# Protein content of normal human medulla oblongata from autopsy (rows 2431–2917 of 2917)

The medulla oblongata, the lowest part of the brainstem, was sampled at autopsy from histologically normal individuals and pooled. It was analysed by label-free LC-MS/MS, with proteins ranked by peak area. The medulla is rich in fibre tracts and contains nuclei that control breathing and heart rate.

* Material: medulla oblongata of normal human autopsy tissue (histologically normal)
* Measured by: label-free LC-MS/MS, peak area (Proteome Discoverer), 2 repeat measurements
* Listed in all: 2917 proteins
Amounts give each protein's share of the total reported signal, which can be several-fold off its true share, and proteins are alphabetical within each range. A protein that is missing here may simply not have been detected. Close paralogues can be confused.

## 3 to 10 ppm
* ABCE1 – ATP-binding cassette sub-family E member 1
* ABCG2 – Broad substrate specificity ATP-binding cassette transporter ABCG2
* ABHD11 – sn-1-specific diacylglycerol lipase ABHD11
* ACOX1 – Peroxisomal acyl-coenzyme A oxidase 1
* ADGRL3 – Adhesion G protein-coupled receptor L3
* ADRM1 – Proteasomal ubiquitin receptor ADRM1
* AGFG1 – Arf-GAP domain and FG repeat-containing protein 1
* AGO1 – Protein argonaute-1
* AGO2 – Protein argonaute-2
* AGO3 – Protein argonaute-3
* AGO4 – Protein argonaute-4
* ALYREF – THO complex subunit 4
* ANXA3 – Annexin A3
* ARFGEF1 – Brefeldin A-inhibited guanine nucleotide-exchange protein 1
* ARFGEF2 – Brefeldin A-inhibited guanine nucleotide-exchange protein 2
* ARHGAP23 – Rho GTPase-activating protein 23
* ASAP2 – Arf-GAP with SH3 domain, ANK repeat and PH domain-containing protein 2
* ASPSCR1 – Tether containing UBX domain for GLUT4
* ASTN1 – Astrotactin-1
* ATPAF1 – ATP synthase mitochondrial F1 complex assembly factor 1
* BABAM1 – BRISC and BRCA1-A complex member 1
* BAG6 – Large proline-rich protein BAG6
* BCAM – Basal cell adhesion molecule
* BMP2K – BMP-2-inducible protein kinase
* BORCS5 – BLOC-1-related complex subunit 5
* CC2D1A – Coiled-coil and C2 domain-containing protein 1A
* CCDC178 – Coiled-coil domain-containing protein 178
* CCDC90B – Coiled-coil domain-containing protein 90B, mitochondrial
* CCDC91 – Coiled-coil domain-containing protein 91
* CDK18 – Cyclin-dependent kinase 18
* CERS1 – Ceramide synthase 1
* CHAMP1 – Chromosome alignment-maintaining phosphoprotein 1
* CHDH – Choline dehydrogenase, mitochondrial
* CHID1 – Chitinase domain-containing protein 1
* CHMP7 – Charged multivesicular body protein 7
* CLUH – Clustered mitochondria protein homolog
* COL9A1 – Collagen alpha-1(IX) chain
* CPLX1 – Complexin-1
* CRYZL1 – Quinone oxidoreductase-like protein 1
* DCAKD – Dephospho-CoA kinase domain-containing protein
* DCPS – m7GpppX diphosphatase
* DHRS4 – Dehydrogenase/reductase SDR family member 4
* DKK3 – Dickkopf-related protein 3
* DLG3 – Disks large homolog 3
* DNAJC11 – DnaJ homolog subfamily C member 11
* DRG2 – Developmentally-regulated GTP-binding protein 2
* DYSF – Dysferlin
* EEFSEC – Selenocysteine-specific elongation factor
* EFTUD2 – 116 kDa U5 small nuclear ribonucleoprotein component
* EIF2B5 – Translation initiation factor eIF2B subunit epsilon
* EIF3M – Eukaryotic translation initiation factor 3 subunit M
* EIF4B – Eukaryotic translation initiation factor 4B
* ELAVL3 – ELAV-like protein 3
* ELAVL4 – ELAV-like protein 4
* ELMO1 – Engulfment and cell motility protein 1
* EMC1 – ER membrane protein complex subunit 1
* ENPP7 – Ectonucleotide pyrophosphatase/phosphodiesterase family member 7
* ENSA – Alpha-endosulfine
* EPB41L4B – Band 4.1-like protein 4B
* ERC1 – ELKS/Rab6-interacting/CAST family member 1
* FAM114A2 – Protein FAM114A2
* FUBP3 – Far upstream element-binding protein 3
* FXR1 – RNA-binding protein FXR1
* GAS7 – Growth arrest-specific protein 7
* GDAP1L1 – Ganglioside-induced differentiation-associated protein 1-like 1
* GDPGP1 – GDP-D-glucose phosphorylase 1
* GGACT – Gamma-glutamylaminecyclotransferase
* GHDC – GH3 domain-containing protein
* GLRX5 – Glutaredoxin-related protein 5, mitochondrial
* GMPPA – Mannose-1-phosphate guanylyltransferase regulatory subunit alpha
* GPC6 – Glypican-6
* GRIA4 – Glutamate receptor 4
* GSPT1 – Eukaryotic peptide chain release factor GTP-binding subunit ERF3A
* GUCY1A1 – Guanylate cyclase soluble subunit alpha-1
* HOMER1 – Homer protein homolog 1
* HSPB8 – Heat shock protein beta-8
* INF2 – Inverted formin-2
* ITGA6 – Integrin alpha-6
* ITGB5 – Integrin beta-5
* ITSN1 – Intersectin-1
* ITSN2 – Intersectin-2
* JMJD7 – Bifunctional peptidase and (3S)-lysyl hydroxylase JMJD7
* KATNAL1 – Katanin p60 ATPase-containing subunit A-like 1
* KCNAB2 – Voltage-gated potassium channel subunit beta-2
* KCTD1 – BTB/POZ domain-containing protein KCTD1
* KGD4 – Alpha-ketoglutarate dehydrogenase component 4
* KIAA0513 – Uncharacterized protein KIAA0513
* KIF1A – Kinesin-like protein KIF1A
* KIFBP – KIF-binding protein
* KPNA1 – Importin subunit alpha-5
* LAMP5 – Lysosome-associated membrane glycoprotein 5
* LSM6 – U6 snRNA-associated Sm-like protein LSm6
* MAGOH – Protein mago nashi homolog
* MCCC1 – Methylcrotonoyl-CoA carboxylase subunit alpha, mitochondrial
* MESD – LRP chaperone MESD
* METTL26 – Methyltransferase-like 26
* MLYCD – Malonyl-CoA decarboxylase, mitochondrial
* MMS19 – MMS19 nucleotide excision repair protein homolog
* MT-ND5 – NADH-ubiquinone oxidoreductase chain 5
* MTARC2 – Mitochondrial amidoxime reducing component 2
* MTMR1 – Phosphatidylinositol-3-phosphate phosphatase MTMR1
* MTOR – Serine/threonine-protein kinase mTOR
* MYEF2 – Myelin expression factor 2
* MYO18A – Unconventional myosin-XVIIIa
* NAA15 – N-alpha-acetyltransferase 15, NatA auxiliary subunit
* NACAD – NAC-alpha domain-containing protein 1
* NAP1L5 – Nucleosome assembly protein 1-like 5
* NBEA – Neurobeachin
* NCLN – BOS complex subunit NCLN
* NDUFAF5 – Arginine-hydroxylase NDUFAF5, mitochondrial
* NEK7 – Serine/threonine-protein kinase Nek7
* NENF – Neudesin
* NISCH – Nischarin
* NTPCR – Cancer-related nucleoside-triphosphatase
* OSBPL10 – Oxysterol-binding protein-related protein 10
* OSBPL2 – Oxysterol-binding protein-related protein 2
* OSBPL8 – Oxysterol-binding protein-related protein 8
* OSBPL9 – Oxysterol-binding protein-related protein 9
* PACS1 – Phosphofurin acidic cluster sorting protein 1
* PADI4 – Protein-arginine deiminase type-4
* PALLD – Palladin
* PCSK1 – Neuroendocrine convertase 1
* PDCD10 – Programmed cell death protein 10
* PDK2 – [Pyruvate dehydrogenase (acetyl-transferring)] kinase isozyme 2, mitochondrial
* PDK3 – [Pyruvate dehydrogenase (acetyl-transferring)] kinase isozyme 3, mitochondrial
* PICK1 – PRKCA-binding protein
* PIK3R1 – Phosphatidylinositol 3-kinase regulatory subunit alpha
* PIK3R2 – Phosphatidylinositol 3-kinase regulatory subunit beta
* PITPNC1 – Cytoplasmic phosphatidylinositol transfer protein 1
* PKN1 – Serine/threonine-protein kinase N1
* PLEKHB1 – Pleckstrin homology domain-containing family B member 1
* PMVK – Phosphomevalonate kinase
* POLR3D – DNA-directed RNA polymerase III subunit RPC4
* PPP6R3 – Serine/threonine-protein phosphatase 6 regulatory subunit 3
* PRMT1 – Protein arginine N-methyltransferase 1
* PTGES2 – Prostaglandin E synthase 2
* PTMA – Prothymosin alpha
* PTPRN – Receptor-type tyrosine-protein phosphatase-like N
* PUF60 – Poly(U)-binding-splicing factor PUF60
* RAB9B – Ras-related protein Rab-9B
* RANBP6 – Ran-binding protein 6
* RBM39 – RNA-binding protein 39
* RETREG2 – Reticulophagy regulator 2
* RILPL1 – RILP-like protein 1
* RNASET2 – Ribonuclease T2
* RPS15 – Small ribosomal subunit protein uS19
* SAMHD1 – Deoxynucleoside triphosphate triphosphohydrolase SAMHD1
* SCAF4 – SR-related and CTD-associated factor 4
* SCAF8 – SR-related and CTD-associated factor 8
* SCG3 – Secretogranin-3
* SCYL2 – SCY1-like protein 2
* SERPIND1 – Heparin cofactor 2
* SETDB1 – Histone-lysine N-methyltransferase SETDB1
* SKIC2 – Superkiller complex protein 2
* SKIC8 – Superkiller complex protein 8
* SLC27A4 – Long-chain fatty acid transport protein 4
* SNX27 – Sorting nexin-27
* SNX4 – Sorting nexin-4
* SPAG9 – C-Jun-amino-terminal kinase-interacting protein 4
* SPARCL1 – SPARC-like protein 1
* SRPK2 – SRSF protein kinase 2
* STK25 – Serine/threonine-protein kinase 25
* STOML3 – Stomatin-like protein 3
* STON2 – Stonin-2
* STX4 – Syntaxin-4
* SULT4A1 – Sulfotransferase 4A1
* SYCP2 – Synaptonemal complex protein 2
* TBC1D10B – TBC1 domain family member 10B
* TCEAL3 – Transcription elongation factor A protein-like 3
* TCP11L1 – T-complex protein 11-like protein 1
* TRIM25 – E3 ubiquitin/ISG15 ligase TRIM25
* TXNDC12 – Thioredoxin domain-containing protein 12
* U2AF2 – Splicing factor U2AF 65 kDa subunit
* UAP1 – UDP-N-acetylhexosamine pyrophosphorylase
* UBAP2L – Ubiquitin-associated protein 2-like
* UBR4 – E3 ubiquitin-protein ligase UBR4
* UBXN6 – UBX domain-containing protein 6
* UFL1 – E3 UFM1-protein ligase 1
* USP13 – Ubiquitin carboxyl-terminal hydrolase 13
* VPS16 – Vacuolar protein sorting-associated protein 16 homolog
* VWF – von Willebrand factor
* WNK1 – Serine/threonine-protein kinase WNK1
* ZC2HC1A – Zinc finger C2HC domain-containing protein 1A
* ZER1 – Protein zer-1 homolog
* ZFAND2B – AN1-type zinc finger protein 2B

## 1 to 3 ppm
* ABCA13 – ATP-binding cassette sub-family A member 13
* ABCB1 – ATP-dependent translocase ABCB1
* ABHD6 – Monoacylglycerol lipase ABHD6
* ABTB2 – Ankyrin repeat and BTB/POZ domain-containing protein 2
* ACACA – Acetyl-CoA carboxylase 1
* ACHE – Acetylcholinesterase
* ADO – 2-aminoethanethiol dioxygenase
* ADPRH – ADP-ribosylhydrolase ARH1
* ADSL – Adenylosuccinate lyase
* AFG2A – ATPase family gene 2 protein homolog A
* AGK – Acylglycerol kinase, mitochondrial
* AKTIP – AKT-interacting protein
* ALDH16A1 – Aldehyde dehydrogenase family 16 member A1
* ALDH18A1 – Delta-1-pyrroline-5-carboxylate synthase
* AMDHD2 – N-acetylglucosamine-6-phosphate deacetylase
* ANKRD44 – Serine/threonine-protein phosphatase 6 regulatory ankyrin repeat subunit B
* ANO6 – Anoctamin-6
* AP3B1 – AP-3 complex subunit beta-1
* AP5B1 – AP-5 complex subunit beta-1
* API5 – Apoptosis inhibitor 5
* APLP2 – Amyloid beta precursor like protein 2
* APOL2 – Apolipoprotein L2
* ARFGAP2 – ADP-ribosylation factor GTPase-activating protein 2
* ARHGAP44 – Rho GTPase-activating protein 44
* ARHGEF4 – Rho guanine nucleotide exchange factor 4
* ARHGEF9 – Rho guanine nucleotide exchange factor 9
* ARMC10 – Armadillo repeat-containing protein 10
* ATCAY – Caytaxin
* ATE1 – Arginyl-tRNA--protein transferase 1
* ATG9A – Autophagy-related protein 9A
* ATP6V1G1 – V-type proton ATPase subunit G 1
* ATP8A2 – Phospholipid-transporting ATPase IB
* BAG5 – BAG family molecular chaperone regulator 5
* BRCC3 – Lys-63-specific deubiquitinase BRCC36
* BUB3 – Mitotic checkpoint protein BUB3
* BZW2 – eIF5-mimic protein 1
* C1QA – Complement C1q subcomponent subunit A
* C2orf72 – Uncharacterized protein C2orf72
* CADM1 – Cell adhesion molecule 1
* CAPRIN1 – Caprin-1
* CARTPT – Cocaine- and amphetamine-regulated transcript protein
* CBL – E3 ubiquitin-protein ligase CBL
* CBLB – E3 ubiquitin-protein ligase CBL-B
* CBX5 – Chromobox protein homolog 5
* CCDC22 – Coiled-coil domain-containing protein 22
* CD109 – CD109 antigen
* CD99 – CD99 antigen
* CDH11 – Cadherin-11
* CENPV – Centromere protein V
* CHCHD6 – MICOS complex subunit MIC25
* CHKB – Choline/ethanolamine kinase
* CHN1 – N-chimaerin
* CIAPIN1 – Anamorsin
* CLEC16A – Protein CLEC16A
* CNOT9 – CCR4-NOT transcription complex subunit 9
* CPN2 – Carboxypeptidase N subunit 2
* CPVL – Probable serine carboxypeptidase CPVL
* CRTAC1 – Cartilage acidic protein 1
* CSNK1A1 – Casein kinase I isoform alpha
* CSNK2A2 – Casein kinase II subunit alpha'
* CTSH – Pro-cathepsin H
* DAZAP1 – DAZ-associated protein 1
* DCTN5 – Dynactin subunit 5
* DDX24 – ATP-dependent RNA helicase DDX24
* DNAJC10 – DnaJ homolog subfamily C member 10
* DNAJC7 – DnaJ homolog subfamily C member 7
* DNPEP – Aspartyl aminopeptidase
* ECPAS – Proteasome adapter and scaffold protein ECM29
* EIF3H – Eukaryotic translation initiation factor 3 subunit H
* ELAVL2 – ELAV-like protein 2
* ELMO2 – Engulfment and cell motility protein 2
* ERICH3 – Glutamate-rich protein 3
* ERMP1 – Endoplasmic reticulum metallopeptidase 1
* ETFRF1 – Electron transfer flavoprotein regulatory factor 1
* EXD2 – Exonuclease 3'-5' domain-containing protein 2
* EXOC2 – Exocyst complex component 2
* EXOC6B – Exocyst complex component 6B
* FBXO22 – F-box only protein 22
* FBXO3 – F-box only protein 3
* FKBP8 – Peptidyl-prolyl cis-trans isomerase FKBP8
* FLAD1 – FAD synthase
* FLII – Protein flightless-1 homolog
* FMNL1 – Formin-like protein 1
* FPGT – Fucose-1-phosphate guanylyltransferase
* FRY – Protein furry homolog
* G3BP2 – Ras GTPase-activating protein-binding protein 2
* GAK – Cyclin-G-associated kinase
* GCN1 – Stalled ribosome sensor GCN1
* GFPT1 – Glutamine--fructose-6-phosphate aminotransferase [isomerizing] 1
* GIPC1 – PDZ domain-containing protein GIPC1
* GNPNAT1 – Glucosamine 6-phosphate N-acetyltransferase
* GOLT1B – Vesicle transport protein GOT1B
* GORASP2 – Golgi reassembly-stacking protein 2
* GPRIN1 – G protein-regulated inducer of neurite outgrowth 1
* HDGFL2 – Hepatoma-derived growth factor-related protein 2
* HMBS – Porphobilinogen deaminase
* HMOX2 – Heme oxygenase 2
* HRG – Histidine-rich glycoprotein
* IAH1 – Isoamyl acetate-hydrolyzing esterase 1 homolog
* IARS2 – Isoleucine--tRNA ligase, mitochondrial
* IST1 – IST1 homolog
* ISYNA1 – Inositol-3-phosphate synthase 1
* ITGAM – Integrin alpha-M
* ITGB8 – Integrin beta-8
* ITIH1 – Inter-alpha-trypsin inhibitor heavy chain H1
* KCNU1 – Potassium channel subfamily U member 1
* KCTD8 – BTB/POZ domain-containing protein KCTD8
* KIF13A – Kinesin-like protein KIF13A
* KIF3A – Kinesin-like protein KIF3A
* KPNA6 – Importin subunit alpha-7
* LARP1 – La-related protein 1
* LARS2 – Leucine--tRNA ligase, mitochondrial
* LDAH – Lipid droplet-associated hydrolase
* LGI3 – Leucine-rich repeat LGI family member 3
* LRPAP1 – Alpha-2-macroglobulin receptor-associated protein
* LRRC1 – Leucine-rich repeat-containing protein 1
* LRRC20 – Leucine-rich repeat-containing protein 20
* LSM1 – U6 snRNA-associated Sm-like protein LSm1
* LYRM7 – Complex III assembly factor LYRM7
* MANF – Mesencephalic astrocyte-derived neurotrophic factor
* MARS2 – Methionine--tRNA ligase, mitochondrial
* MROH1 – Maestro heat-like repeat-containing protein family member 1
* MRPL13 – Large ribosomal subunit protein uL13m
* MRPL17 – Large ribosomal subunit protein bL17m
* MRPL21 – Large ribosomal subunit protein bL21m
* MRPL38 – Large ribosomal subunit protein mL38
* MRPL44 – Large ribosomal subunit protein mL44
* MRPL49 – Large ribosomal subunit protein mL49
* MRPL50 – Large ribosomal subunit protein mL50
* MTFR1L – Mitochondrial fission regulator 1-like
* MTSS2 – Protein MTSS 2
* MTX3 – Metaxin-3
* MYPN – Myopalladin
* NARS2 – Asparaginyl-tRNA synthetase
* NASP – Nuclear autoantigenic sperm protein
* NAT8L – N-acetylaspartate synthetase
* NCKIPSD – NCK-interacting protein with SH3 domain
* NDUFAF2 – NADH dehydrogenase [ubiquinone] 1 alpha subcomplex assembly factor 2
* NDUFB2 – NADH dehydrogenase [ubiquinone] 1 beta subcomplex subunit 2, mitochondrial
* NECAB2 – N-terminal EF-hand calcium-binding protein 2
* NGLY1 – Peptide-N(4)-(N-acetyl-beta-glucosaminyl)asparagine amidase
* NIBAN2 – Protein Niban 2
* NINJ1 – Ninjurin-1
* NOMO1 – BOS complex subunit NOMO1
* NOMO2 – BOS complex subunit NOMO2
* NUBP2 – Cytosolic Fe-S cluster assembly factor NUBP2
* NUCKS1 – Nuclear ubiquitous casein and cyclin-dependent kinase substrate 1
* NUP160 – Nuclear pore complex protein Nup160
* OCIAD2 – OCIA domain-containing protein 2
* OCLN – Occludin
* OCRL – Inositol polyphosphate 5-phosphatase OCRL
* PALS2 – Protein PALS2
* PCNP – PEST proteolytic signal-containing nuclear protein
* PCP4 – Calmodulin regulator protein PCP4
* PDE12 – 2',5'-phosphodiesterase 12
* PIK3R4 – Phosphoinositide 3-kinase regulatory subunit 4
* PLCB3 – 1-phosphatidylinositol 4,5-bisphosphate phosphodiesterase beta-3
* PLCH1 – 1-phosphatidylinositol 4,5-bisphosphate phosphodiesterase eta-1
* PLPP1 – Phospholipid phosphatase 1
* PLXNC1 – Plexin-C1
* PLXND1 – Plexin-D1
* PNMA8B – Paraneoplastic antigen-like protein 8B
* POMGNT2 – Protein O-linked-mannose beta-1,4-N-acetylglucosaminyltransferase 2
* PPCS – Phosphopantothenate--cysteine ligase
* PPIH – Peptidyl-prolyl cis-trans isomerase H
* PPM1B – Protein phosphatase 1B
* PPP1R2 – Protein phosphatase inhibitor 2
* PRKAG1 – 5'-AMP-activated protein kinase subunit gamma-1
* PRKG1 – cGMP-dependent protein kinase 1
* PRKG2 – cGMP-dependent protein kinase 2
* PRODH – Proline dehydrogenase 1, mitochondrial
* PSMG1 – Proteasome assembly chaperone 1
* PTN – Pleiotrophin
* PTPRE – Receptor-type tyrosine-protein phosphatase epsilon
* PTPRS – Receptor-type tyrosine-protein phosphatase S
* PXK – PX domain-containing protein kinase-like protein
* PYURF – Protein preY, mitochondrial
* RALGAPB – Ral GTPase-activating protein subunit beta
* RANBP9 – Ran-binding protein 9
* RAP1GAP – Rap1 GTPase-activating protein 1
* RDH13 – Retinol dehydrogenase 13
* RDH14 – Retinol dehydrogenase 14
* RIC8A – Chaperone Ric-8A
* RIMOC1 – RAB7A-interacting MON1-CCZ1 complex subunit 1
* RMND1 – Required for meiotic nuclear division protein 1 homolog
* RNASE1 – Ribonuclease pancreatic
* RNF170 – E3 ubiquitin-protein ligase RNF170
* RPA1 – Replication protein A 70 kDa DNA-binding subunit
* RPA2 – Replication protein A 32 kDa subunit
* RPS28 – Small ribosomal subunit protein eS28
* RRAGC – Ras-related GTP-binding protein C
* SCFD2 – Sec1 family domain-containing protein 2
* SCRIB – Protein scribble homolog
* SEC61A2 – Protein transport protein Sec61 subunit alpha isoform 2
* SEH1L – Nucleoporin SEH1
* SERBP1 – SERPINE1 mRNA-binding protein 1
* SF3A1 – Splicing factor 3A subunit 1
* SF3B1 – Splicing factor 3B subunit 1
* SGCD – Delta-sarcoglycan
* SLC27A1 – Long-chain fatty acid transport protein 1
* SLC2A13 – Proton myo-inositol cotransporter
* SLC7A5 – Large neutral amino acids transporter small subunit 1
* SLC9A6 – Sodium/hydrogen exchanger 6
* SMARCC1 – SWI/SNF complex subunit SMARCC1
* SMARCC2 – SWI/SNF complex subunit SMARCC2
* SMPD1 – Sphingomyelin phosphodiesterase
* SNRNP200 – U5 small nuclear ribonucleoprotein 200 kDa helicase
* SNRPA1 – U2 small nuclear ribonucleoprotein A'
* SRGAP3 – SLIT-ROBO Rho GTPase-activating protein 3
* SRP14 – Signal recognition particle 14 kDa protein
* SRP54 – Signal recognition particle subunit SRP54
* SRP72 – Signal recognition particle subunit SRP72
* SRSF11 – Serine/arginine-rich splicing factor 11
* STAMBPL1 – AMSH-like protease
* STIM1 – Stromal interaction molecule 1
* STMN3 – Stathmin-3
* STRN3 – Striatin-3
* STRN4 – Striatin-4
* SUMF2 – Inactive C-alpha-formylglycine-generating enzyme 2
* SYT11 – Synaptotagmin-11
* TBC1D15 – TBC1 domain family member 15
* TBXAS1 – Thromboxane-A synthase
* TCEAL5 – Transcription elongation factor A protein-like 5
* TCEAL6 – Transcription elongation factor A protein-like 6
* THOC2 – THO complex subunit 2
* TM7SF2 – Delta(14)-sterol reductase TM7SF2
* TMEM11 – Transmembrane protein 11, mitochondrial
* TMEM132A – Transmembrane protein 132A
* TMEM135 – Transmembrane protein 135
* TP53RK – EKC/KEOPS complex subunit TP53RK
* TPH2 – Tryptophan 5-hydroxylase 2
* TPMT – Thiopurine S-methyltransferase
* TPRKB – EKC/KEOPS complex subunit TPRKB
* TRIP12 – E3 ubiquitin-protein ligase TRIP12
* TRMT10C – tRNA methyltransferase 10 homolog C
* TTC38 – Tetratricopeptide repeat protein 38
* TUBGCP2 – Gamma-tubulin complex component 2
* TYMP – Thymidine phosphorylase
* UAP1L1 – UDP-N-acetylhexosamine pyrophosphorylase-like protein 1
* UBASH3B – Ubiquitin-associated and SH3 domain-containing protein B
* UBE3C – Ubiquitin-protein ligase E3C
* UFSP2 – Ufm1-specific protease 2
* USP15 – Ubiquitin carboxyl-terminal hydrolase 15
* USP47 – Ubiquitin carboxyl-terminal hydrolase 47
* VAMP7 – Vesicle-associated membrane protein 7
* VASP – Vasodilator-stimulated phosphoprotein
* VPS13A – Intermembrane lipid transfer protein VPS13A
* VPS26A – Vacuolar protein sorting-associated protein 26A
* VPS51 – Vacuolar protein sorting-associated protein 51 homolog
* WDR11 – WD repeat-containing protein 11
* WDR37 – WD repeat-containing protein 37
* ZFR – Zinc finger RNA-binding protein

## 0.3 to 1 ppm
* ACBD5 – Acyl-CoA-binding domain-containing protein 5
* ADCY2 – Adenylate cyclase type 2
* ATAD3A – ATPase family AAA domain-containing protein 3A
* ATL2 – Atlastin-2
* BORCS6 – BLOC-1-related complex subunit 6
* CCDC47 – PAT complex subunit CCDC47
* CGNL1 – Cingulin-like protein 1
* CHMP2A – Charged multivesicular body protein 2a
* CLCN6 – H(+)/Cl(-) exchange transporter 6
* CLPTM1L – Lipid scramblase CLPTM1L
* CNST – Consortin
* COG5 – Conserved oligomeric Golgi complex subunit 5
* DGKQ – Diacylglycerol kinase theta
* DHX36 – ATP-dependent DNA/RNA helicase DHX36
* DNAAF5 – Dynein axonemal assembly factor 5
* DNAJA4 – DnaJ homolog subfamily A member 4
* EIF2B2 – Translation initiation factor eIF2B subunit beta
* ELP2 – Elongator complex protein 2
* EXOC8 – Exocyst complex component 8
* GIGYF2 – GRB10-interacting GYF protein 2
* GLMN – Glomulin
* KIAA1217 – Sickle tail protein homolog
* LRRFIP1 – Leucine-rich repeat flightless-interacting protein 1
* MYO1F – Unconventional myosin-If
* NF1 – Neurofibromin
* NRBP1 – Nuclear receptor-binding protein
* NUP210 – Nuclear pore membrane glycoprotein 210
* OTUD6B – Deubiquitinase OTUD6B
* PLCB4 – 1-phosphatidylinositol 4,5-bisphosphate phosphodiesterase beta-4
* PLCG1 – 1-phosphatidylinositol 4,5-bisphosphate phosphodiesterase gamma-1
* PTDSS1 – Phosphatidylserine synthase 1
* SAT2 – Thialysine N-epsilon-acetyltransferase
* SELENOO – Protein adenylyltransferase SelO, mitochondrial
* SEPHS1 – Selenide, water dikinase 1
* SLC25A25 – Mitochondrial adenyl nucleotide antiporter SLC25A25
* SPECC1L – Cytospin-A
* STAT5B – Signal transducer and activator of transcription 5B
* SUGP2 – SURP and G-patch domain-containing protein 2
* TEX9 – Testis-expressed protein 9
* TRAPPC1 – Trafficking protein particle complex subunit 1
* TSG101 – Tumor susceptibility gene 101 protein
* UBAP1 – Ubiquitin-associated protein 1
* VAC14 – Protein VAC14 homolog
* VPS35L – VPS35 endosomal protein-sorting factor-like

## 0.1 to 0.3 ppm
* CLINT1 – Clathrin interactor 1
* CUL7 – Cullin-7
* DOCK3 – Dedicator of cytokinesis protein 3
* FAP – Prolyl endopeptidase FAP
* HEATR5A – HEAT repeat-containing protein 5A
* HTT – Huntingtin